# UCHL5 – Ubiquitin carboxyl-terminal hydrolase, Equus caballus [A0A5F5PYL8]

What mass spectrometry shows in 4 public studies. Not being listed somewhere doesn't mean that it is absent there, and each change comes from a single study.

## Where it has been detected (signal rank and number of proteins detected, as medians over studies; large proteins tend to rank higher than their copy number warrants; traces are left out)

- articular cartilage; no. 230 of 3000 (1 study)
- superficial digital flexor tendon; no. 520 of 4600 (1 study)
- common digital extensor tendon; no. 560 of 3800 (1 study)
- deep digital flexor tendon; no. 580 of 3900 (1 study)
- myofibroblasts; no. 1800 of 3200 (1 study)
- right atrium; no. 2300 of 4800 (1 study)
- left ventricle; no. 2300 of 4500 (1 study)
- right ventricle; no. 2400 of 4600 (1 study)
- left atrium; no. 2500 of 4500 (1 study)